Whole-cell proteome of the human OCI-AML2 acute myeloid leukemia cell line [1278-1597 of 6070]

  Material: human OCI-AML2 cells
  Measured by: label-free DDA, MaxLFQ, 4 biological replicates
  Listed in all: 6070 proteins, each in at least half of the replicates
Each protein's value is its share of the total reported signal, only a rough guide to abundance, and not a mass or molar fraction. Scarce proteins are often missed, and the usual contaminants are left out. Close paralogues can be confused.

rank,gene,protein_name,abundance (%)
1278,AKAP17A,A-kinase anchor protein 17A,0.013
1279,BRIX1,Ribosome biogenesis protein BRX1 homolog,0.013
1280,PITPNB,Phosphatidylinositol transfer protein beta isoform,0.013
1281,SMARCD2,SWI/SNF-related matrix-associated actin-dependent regulator of chromatin subfamily D member 2,0.013
1282,ALDH16A1,Aldehyde dehydrogenase family 16 member A1,0.013
1283,TSPO,Translocator protein,0.013
1284,CDC40,Pre-mRNA-processing factor 17,0.013
1285,RPL37A,Ribosomal protein L37a,0.013
1286,USP39,Ubiquitin carboxyl-terminal hydrolase 39,0.013
1287,SF3A2,Splicing factor 3A subunit 2,0.013
1288,CTSZ,Cathepsin Z,0.013
1289,RBM12,RNA-binding protein 12,0.013
1290,MCMBP,Mini-chromosome maintenance complex-binding protein,0.013
1291,ZNF638,Zinc finger protein 638,0.013
1292,UBQLN1,Ubiquilin-1,0.013
1293,MTHFD1L,"Monofunctional C1-tetrahydrofolate synthase, mitochondrial",0.013
1294,USP10,Ubiquitin carboxyl-terminal hydrolase 10,0.013
1295,ACACA,Acetyl-CoA carboxylase 1,0.013
1296,NKRF,NF-kappa-B-repressing factor,0.012
1297,FTSJ3,pre-rRNA 2'-O-ribose RNA methyltransferase FTSJ3,0.012
1298,COX17,Cytochrome c oxidase copper chaperone,0.012
1299,PPP5C,Serine/threonine-protein phosphatase 5,0.012
1300,NUP62,Nuclear pore glycoprotein p62,0.012
1301,ACAT2,"Acetyl-CoA acetyltransferase, cytosolic",0.012
1302,SEPTIN6,Septin-6,0.012
1303,SURF4,Surfeit locus protein 4,0.012
1304,SAMM50,Sorting and assembly machinery component 50 homolog,0.012
1305,RECQL,ATP-dependent DNA helicase Q1,0.012
1306,CNP,"2',3'-cyclic-nucleotide 3'-phosphodiesterase",0.012
1307,STX7,Syntaxin-7,0.012
1308,DYNC1I2,Cytoplasmic dynein 1 intermediate chain 2,0.012
1309,SMU1,WD40 repeat-containing protein SMU1,0.012
1310,HM13,Signal peptide peptidase,0.012
1311,CPSF2,Cleavage and polyadenylation specificity factor subunit 2,0.012
1312,ATP13A1,Endoplasmic reticulum transmembrane helix translocase,0.012
1313,BLMH,Bleomycin hydrolase,0.012
1314,MSH6,DNA mismatch repair protein Msh6,0.012
1315,USP24,Ubiquitin carboxyl-terminal hydrolase 24,0.012
1316,NCKAP1L,Nck-associated protein 1-like,0.012
1317,TMEM43,Transmembrane protein 43,0.012
1318,FANCI,Fanconi anemia group I protein,0.012
1319,AP2A2,AP-2 complex subunit alpha-2,0.012
1320,KLC1,Kinesin light chain 1,0.012
1321,NDUFA5,NADH dehydrogenase [ubiquinone] 1 alpha subcomplex subunit 5,0.012
1322,TPD52L2,Tumor protein D54,0.012
1323,OXCT1,"Succinyl-CoA:3-ketoacid coenzyme A transferase 1, mitochondrial",0.012
1324,PAFAH1B2,Platelet-activating factor acetylhydrolase IB subunit alpha2,0.012
1325,KDM3B,Lysine-specific demethylase 3B,0.012
1326,PNPT1,"Polyribonucleotide nucleotidyltransferase 1, mitochondrial",0.012
1327,NDUFB10,NADH dehydrogenase [ubiquinone] 1 beta subcomplex subunit 10,0.012
1328,ADISSP,Adipose-secreted signaling protein,0.012
1329,MAPKAPK2,MAP kinase-activated protein kinase 2,0.012
1330,ACSL4,Long-chain-fatty-acid--CoA ligase 4,0.012
1331,SRGAP2,SLIT-ROBO Rho GTPase-activating protein 2,0.012
1332,EMD,Emerin,0.012
1333,PLRG1,Pleiotropic regulator 1,0.012
1334,LUC7L3,Luc7-like protein 3,0.012
1335,TUBA4A,Tubulin alpha-4A chain,0.012
1336,COPE,Coatomer subunit epsilon,0.012
1337,SLC1A5,Neutral amino acid transporter B(0),0.012
1338,M6PR,Cation-dependent mannose-6-phosphate receptor,0.012
1339,COPS3,COP9 signalosome complex subunit 3,0.012
1340,SARS2,"Serine--tRNA ligase, mitochondrial",0.012
1341,RSU1,Ras suppressor protein 1,0.012
1342,COPS4,COP9 signalosome complex subunit 4,0.012
1343,NEK9,Serine/threonine-protein kinase Nek9,0.012
1344,TIMM50,Mitochondrial import inner membrane translocase subunit TIM50,0.012
1345,SNRPB/SNRPN,Small nuclear ribonucleoprotein-associated proteins B and B',0.012
1346,NPM3,Nucleoplasmin-3,0.012
1347,RBM4,RNA-binding protein 4,0.012
1348,PHF5A,PHD finger-like domain-containing protein 5A,0.012
1349,SNX1,Sorting nexin-1,0.012
1350,COPG2,Coatomer subunit gamma-2,0.012
1351,IKBIP,Inhibitor of nuclear factor kappa-B kinase-interacting protein,0.012
1352,ATP6V1E1,V-type proton ATPase subunit E 1,0.012
1353,ATP2B4,Plasma membrane calcium-transporting ATPase 4,0.012
1354,OGFR,Opioid growth factor receptor,0.012
1355,SEC24C,Protein transport protein Sec24C,0.012
1356,YLPM1,YLP motif-containing protein 1,0.012
1357,ACP1,Low molecular weight phosphotyrosine protein phosphatase,0.012
1358,YY1,Transcriptional repressor protein YY1,0.012
1359,MEF2D,Myocyte-specific enhancer factor 2D,0.012
1360,ATP5PF,"ATP synthase peripheral stalk subunit F6, mitochondrial",0.012
1361,WDR82,WD repeat-containing protein 82,0.012
1362,FAM98B,Protein FAM98B,0.012
1363,LYPLA2,Acyl-protein thioesterase 2,0.012
1364,TIPRL,TIP41-like protein,0.012
1365,PFDN1,Prefoldin subunit 1,0.012
1366,NUP107,Nuclear pore complex protein Nup107,0.012
1367,GRSF1,G-rich sequence factor 1,0.012
1368,FKBP8,Peptidyl-prolyl cis-trans isomerase FKBP8,0.012
1369,IDH3B,"Isocitrate dehydrogenase [NAD] subunit beta, mitochondrial",0.012
1370,STT3B,Dolichyl-diphosphooligosaccharide--protein glycosyltransferase subunit STT3B,0.012
1371,UTP20,Small subunit processome component 20 homolog,0.011
1372,SEC61A1,Protein transport protein Sec61 subunit alpha isoform 1,0.011
1373,LPXN,Leupaxin,0.011
1374,C9orf78,Splicing factor C9orf78,0.011
1375,DYNC1LI1,Cytoplasmic dynein 1 light intermediate chain 1,0.011
1376,CPNE1,Copine-1,0.011
1377,ZC3H11A,Zinc finger CCCH domain-containing protein 11A,0.011
1378,POLDIP3,Polymerase delta-interacting protein 3,0.011
1379,CSRP1,Cysteine and glycine-rich protein 1,0.011
1380,MAD1L1,Mitotic spindle assembly checkpoint protein MAD1,0.011
1381,TRIM4,E3 ubiquitin-protein ligase TRIM4,0.011
1382,PYGB,"Glycogen phosphorylase, brain form",0.011
1383,SNX5,Sorting nexin-5,0.011
1384,SH3BP1,SH3 domain-binding protein 1,0.011
1385,RPL22L1,Ribosomal protein eL22-like,0.011
1386,ATP2A3,Sarcoplasmic/endoplasmic reticulum calcium ATPase 3,0.011
1387,UQCRB,Cytochrome b-c1 complex subunit 7,0.011
1388,TIAL1,Nucleolysin TIAR,0.011
1389,RNF40,E3 ubiquitin-protein ligase BRE1B,0.011
1390,KPNA1,Importin subunit alpha-5,0.011
1391,NDUFAB1,"Acyl carrier protein, mitochondrial",0.011
1392,UBE2K,Ubiquitin-conjugating enzyme E2 K,0.011
1393,RFC2,Replication factor C subunit 2,0.011
1394,SRPK1,SRSF protein kinase 1,0.011
1395,IMPA1,Inositol monophosphatase 1,0.011
1396,RBM10,RNA-binding protein 10,0.011
1397,TRMT10C,tRNA methyltransferase 10 homolog C,0.011
1398,CDK6,Cyclin-dependent kinase 6,0.011
1399,WDR43,WD repeat-containing protein 43,0.011
1400,ALDOC,Fructose-bisphosphate aldolase C,0.011
1401,OXSR1,Serine/threonine-protein kinase OSR1,0.011
1402,TUBA1A,Tubulin alpha-1A chain,0.011
1403,NOP14,Nucleolar protein 14,0.011
1404,DNAAF5,Dynein axonemal assembly factor 5,0.011
1405,LAMTOR5,Ragulator complex protein LAMTOR5,0.011
1406,STAG2,Cohesin subunit SA-2,0.011
1407,PUS1,Pseudouridylate synthase 1 homolog,0.011
1408,ARID1A,AT-rich interactive domain-containing protein 1A,0.011
1409,SRGN,Serglycin,0.011
1410,ATAD2,ATPase family AAA domain-containing protein 2,0.011
1411,CLPX,"ATP-dependent clpX-like chaperone, mitochondrial",0.011
1412,LAT2,Linker for activation of T-cells family member 2,0.011
1413,HSD17B11,Estradiol 17-beta-dehydrogenase 11,0.011
1414,RFC5,Replication factor C subunit 5,0.011
1415,SFXN3,Sideroflexin-3,0.011
1416,NDUFA8,NADH dehydrogenase [ubiquinone] 1 alpha subcomplex subunit 8,0.011
1417,RPL35,Large ribosomal subunit protein uL29,0.011
1418,COX6B1,Cytochrome c oxidase subunit 6B1,0.011
1419,GET3,ATPase GET3,0.011
1420,CBFB,Core-binding factor subunit beta,0.011
1421,CPOX,"Oxygen-dependent coproporphyrinogen-III oxidase, mitochondrial",0.011
1422,RPL38,Large ribosomal subunit protein eL38,0.011
1423,UQCRQ,Cytochrome b-c1 complex subunit 8,0.011
1424,NCOR1,Nuclear receptor corepressor 1,0.011
1425,YTHDF2,YTH domain-containing family protein 2,0.011
1426,TUBA1C,Tubulin alpha-1C chain,0.011
1427,AP1G1,AP-1 complex subunit gamma-1,0.011
1428,MARCKSL1,MARCKS-related protein,0.011
1429,MVP,Major vault protein,0.011
1430,TBCD,Tubulin-specific chaperone D,0.011
1431,ELP1,Elongator complex protein 1,0.011
1432,GTF3C5,General transcription factor 3C polypeptide 5,0.011
1433,GNG5,Guanine nucleotide-binding protein G(I)/G(S)/G(O) subunit gamma-5,0.011
1434,UTP14A,U3 small nucleolar RNA-associated protein 14 homolog A,0.011
1435,CARHSP1,Calcium-regulated heat-stable protein 1,0.011
1436,PCK2,"Phosphoenolpyruvate carboxykinase [GTP], mitochondrial",0.011
1437,NAA50,N-alpha-acetyltransferase 50,0.011
1438,PAFAH1B1,Platelet-activating factor acetylhydrolase IB subunit beta,0.011
1439,DACH1,Dachshund homolog 1,0.011
1440,ELOA,Elongin-A,0.011
1441,DEF6,Differentially expressed in FDCP 6 homolog,0.011
1442,PRCP,Lysosomal Pro-X carboxypeptidase,0.011
1443,OAT,"Ornithine aminotransferase, mitochondrial",0.011
1444,SAR1A,Small COPII coat GTPase SAR1A,0.011
1445,STK4,Serine/threonine-protein kinase 4,0.011
1446,PDXK,Pyridoxal kinase,0.011
1447,ECHDC1,Ethylmalonyl-CoA decarboxylase,0.011
1448,ZFR,Zinc finger RNA-binding protein,0.011
1449,LIG3,DNA ligase 3,0.011
1450,MMS19,MMS19 nucleotide excision repair protein homolog,0.011
1451,CLTB,Clathrin light chain B,0.011
1452,GOLGB1,Golgin subfamily B member 1,0.011
1453,AP1M1,AP-1 complex subunit mu-1,0.011
1454,NUDCD1,NudC domain-containing protein 1,0.011
1455,DAZAP1,DAZ-associated protein 1,0.011
1456,PSMB6,Proteasome subunit beta type-6,0.011
1457,IVD,"Isovaleryl-CoA dehydrogenase, mitochondrial",0.011
1458,HERC2,E3 ubiquitin-protein ligase HERC2,0.011
1459,PPP1R27,Protein phosphatase 1 regulatory subunit 27,0.01
1460,PSMD14,26S proteasome non-ATPase regulatory subunit 14,0.01
1461,DDX27,Probable ATP-dependent RNA helicase DDX27,0.01
1462,SEC23IP,SEC23-interacting protein,0.01
1463,ACTBL2,Beta-actin-like protein 2,0.01
1464,SGTA,Small glutamine-rich tetratricopeptide repeat-containing protein alpha,0.01
1465,ALOX5AP,Arachidonate 5-lipoxygenase-activating protein,0.01
1466,AP2M1,AP-2 complex subunit mu,0.01
1467,SLC25A24,Mitochondrial adenyl nucleotide antiporter SLC25A24,0.01
1468,IK,Protein Red,0.01
1469,GFPT1,Glutamine--fructose-6-phosphate aminotransferase [isomerizing] 1,0.01
1470,RAB3GAP2,Rab3 GTPase-activating protein non-catalytic subunit,0.01
1471,EXOC4,Exocyst complex component 4,0.01
1472,GBF1,Golgi-specific brefeldin A-resistance guanine nucleotide exchange factor 1,0.01
1473,GATAD2A,Transcriptional repressor p66-alpha,0.01
1474,SEC13,Protein SEC13 homolog,0.01
1475,SRSF11,Serine/arginine-rich splicing factor 11,0.01
1476,YTHDF3,YTH domain-containing family protein 3,0.01
1477,TXLNA,Alpha-taxilin,0.01
1478,OCIAD1,OCIA domain-containing protein 1,0.01
1479,ZRANB2,Zinc finger Ran-binding domain-containing protein 2,0.01
1480,H1-4,Histone H1.4,0.01
1481,AP3B1,AP-3 complex subunit beta-1,0.01
1482,HGH1,Protein HGH1 homolog,0.01
1483,RRP1,Ribosomal RNA processing protein 1 homolog A,0.01
1484,CPT2,"Carnitine O-palmitoyltransferase 2, mitochondrial",0.01
1485,NTPCR,Cancer-related nucleoside-triphosphatase,0.01
1486,CPSF7,Cleavage and polyadenylation specificity factor subunit 7,0.01
1487,DYNLL1,"Dynein light chain 1, cytoplasmic",0.01
1488,MYCBP,c-Myc-binding protein,0.01
1489,STIM1,Stromal interaction molecule 1,0.01
1490,SRSF5,Serine/arginine-rich splicing factor 5,0.01
1491,NIFK,MKI67 FHA domain-interacting nucleolar phosphoprotein,0.01
1492,BYSL,Bystin,0.01
1493,RRP1B,Ribosomal RNA processing protein 1 homolog B,0.01
1494,LYN,Tyrosine-protein kinase Lyn,0.01
1495,UBR5,E3 ubiquitin-protein ligase UBR5,0.01
1496,DDRGK1,DDRGK domain-containing protein 1,0.01
1497,SERPINH1,Serpin H1,0.01
1498,RPS4Y1,"Small ribosomal subunit protein eS4, Y isoform 1",0.01
1499,RFC4,Replication factor C subunit 4,0.01
1500,NAE1,NEDD8-activating enzyme E1 regulatory subunit,0.01
1501,BOD1L1,Biorientation of chromosomes in cell division protein 1-like 1,0.0099
1502,EMC1,ER membrane protein complex subunit 1,0.0099
1503,SRPRB,Signal recognition particle receptor subunit beta,0.0099
1504,XPOT,Exportin-T,0.0099
1505,PRPF3,U4/U6 small nuclear ribonucleoprotein Prp3,0.0099
1506,HDGFL2,Hepatoma-derived growth factor-related protein 2,0.0099
1507,CPSF1,Cleavage and polyadenylation specificity factor subunit 1,0.0099
1508,VAV1,Proto-oncogene vav,0.0099
1509,TOMM5,Mitochondrial import receptor subunit TOM5 homolog,0.0099
1510,CDKN2AIP,CDKN2A-interacting protein,0.0098
1511,DCK,Deoxycytidine kinase,0.0098
1512,CCDC47,PAT complex subunit CCDC47,0.0098
1513,MLEC,Malectin,0.0098
1514,ACBD3,Golgi resident protein GCP60,0.0098
1515,GMIP,GEM-interacting protein,0.0098
1516,TTC1,Tetratricopeptide repeat protein 1,0.0098
1517,HEBP2,Heme-binding protein 2,0.0098
1518,ARFGAP2,ADP-ribosylation factor GTPase-activating protein 2,0.0098
1519,SCAMP3,Secretory carrier-associated membrane protein 3,0.0098
1520,SNRPC,U1 small nuclear ribonucleoprotein C,0.0097
1521,TMA7,Translation machinery-associated protein 7,0.0097
1522,RFC3,Replication factor C subunit 3,0.0097
1523,RNF20,E3 ubiquitin-protein ligase BRE1A,0.0097
1524,USP15,Ubiquitin carboxyl-terminal hydrolase 15,0.0097
1525,RTTN,Rotatin,0.0097
1526,PMPCB,Mitochondrial-processing peptidase subunit beta,0.0097
1527,PCYT1A,Choline-phosphate cytidylyltransferase A,0.0097
1528,RAD21,Double-strand-break repair protein rad21 homolog,0.0097
1529,CHAMP1,Chromosome alignment-maintaining phosphoprotein 1,0.0097
1530,TIMM8B,Mitochondrial import inner membrane translocase subunit Tim8 B,0.0096
1531,PTCD3,Small ribosomal subunit protein mS39,0.0096
1532,PLPBP,Pyridoxal phosphate homeostasis protein,0.0096
1533,NUP85,Nuclear pore complex protein Nup85,0.0096
1534,WDR36,WD repeat-containing protein 36,0.0096
1535,ADNP,Activity-dependent neuroprotector homeobox protein,0.0096
1536,GALNT2,Polypeptide N-acetylgalactosaminyltransferase 2,0.0096
1537,NDUFV1,"NADH dehydrogenase [ubiquinone] flavoprotein 1, mitochondrial",0.0096
1538,UROD,Uroporphyrinogen decarboxylase,0.0096
1539,TSFM,"Elongation factor Ts, mitochondrial",0.0096
1540,NCLN,BOS complex subunit NCLN,0.0095
1541,AK3,"GTP:AMP phosphotransferase AK3, mitochondrial",0.0095
1542,CCDC124,Coiled-coil domain-containing protein 124,0.0095
1543,SNTB1,Beta-1-syntrophin,0.0095
1544,DPYSL3,Dihydropyrimidinase-related protein 3,0.0095
1545,HDAC2,Histone deacetylase 2,0.0094
1546,VAT1L,Synaptic vesicle membrane protein VAT-1 homolog-like,0.0094
1547,SPECC1,Cytospin-B,0.0094
1548,CD99,CD99 antigen,0.0094
1549,RAB35,Ras-related protein Rab-35,0.0094
1550,ATP6V1G1,V-type proton ATPase subunit G 1,0.0094
1551,TAOK3,Serine/threonine-protein kinase TAO3,0.0094
1552,CORO1B,Coronin-1B,0.0094
1553,CUL1,Cullin-1,0.0094
1554,UTRN,Utrophin,0.0094
1555,PTPN12,Tyrosine-protein phosphatase non-receptor type 12,0.0094
1556,WDFY4,WD repeat- and FYVE domain-containing protein 4,0.0094
1557,PLXNB2,Plexin-B2,0.0094
1558,NUDT1,Oxidized purine nucleoside triphosphate hydrolase,0.0094
1559,CLIC4,Chloride intracellular channel protein 4,0.0094
1560,NOC3L,Nucleolar complex protein 3 homolog,0.0094
1561,ACTR1B,Beta-centractin,0.0094
1562,HNRNPH2,Heterogeneous nuclear ribonucleoprotein H2,0.0093
1563,MRPS5,Small ribosomal subunit protein uS5m,0.0093
1564,TOMM22,Mitochondrial import receptor subunit TOM22 homolog,0.0093
1565,GMEB2,Glucocorticoid modulatory element-binding protein 2,0.0093
1566,DIDO1,Death-inducer obliterator 1,0.0093
1567,PPIF,"Peptidyl-prolyl cis-trans isomerase F, mitochondrial",0.0093
1568,CPNE3,Copine-3,0.0093
1569,ALDH1B1,"Aldehyde dehydrogenase X, mitochondrial",0.0093
1570,STAT3,Signal transducer and activator of transcription 3,0.0093
1571,BLVRA,Biliverdin reductase A,0.0093
1572,ILKAP,Integrin-linked kinase-associated serine/threonine phosphatase 2C,0.0093
1573,RNASET2,Ribonuclease T2,0.0093
1574,ARID3A,AT-rich interactive domain-containing protein 3A,0.0092
1575,NOL6,Nucleolar protein 6,0.0092
1576,PSMD5,26S proteasome non-ATPase regulatory subunit 5,0.0092
1577,SUCLA2,"Succinate--CoA ligase [ADP-forming] subunit beta, mitochondrial",0.0092
1578,NPLOC4,Nuclear protein localization protein 4 homolog,0.0092
1579,ARGLU1,Arginine and glutamate-rich protein 1,0.0092
1580,GPD2,"Glycerol-3-phosphate dehydrogenase, mitochondrial",0.0092
1581,SMAP,Small acidic protein,0.0092
1582,NUP160,Nuclear pore complex protein Nup160,0.0092
1583,LIMA1,LIM domain and actin-binding protein 1,0.0092
1584,TRAF3IP3,TRAF3-interacting JNK-activating modulator,0.0092
1585,PHPT1,14 kDa phosphohistidine phosphatase,0.0092
1586,CBL,E3 ubiquitin-protein ligase CBL,0.0092
1587,FADS2,Acyl-CoA 6-desaturase,0.0092
1588,PSMB10,Proteasome subunit beta type-10,0.0092
1589,DSC2,Desmocollin-2,0.0091
1590,NLN,"Neurolysin, mitochondrial",0.0091
1591,GINS3,DNA replication complex GINS protein PSF3,0.0091
1592,COMMD2,COMM domain-containing protein 2,0.0091
1593,SMARCE1,SWI/SNF-related matrix-associated actin-dependent regulator of chromatin subfamily E member 1,0.0091
1594,NUP54,Nucleoporin p54,0.0091
1595,CUL3,Cullin-3,0.0091
1596,RBM15,RNA-binding protein 15,0.0091
1597,RPL7L1,Ribosomal protein uL30-like,0.0091